# LOC106596289 (40S ribosomal protein S8) in Salmo salar [A0A1S3QSP3]

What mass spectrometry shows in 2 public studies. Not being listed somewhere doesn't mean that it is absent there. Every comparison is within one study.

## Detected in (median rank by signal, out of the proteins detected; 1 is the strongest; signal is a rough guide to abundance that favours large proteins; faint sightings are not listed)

pituitary gland; #460 of 9400 (1 study)
telencephalon; #1700 of 9700 (1 study)
skin mucus; #570 of 860 (1 study)
optic tectum; #3000 of 9400 (1 study)
cerebellum; #5000 of 9300 (1 study)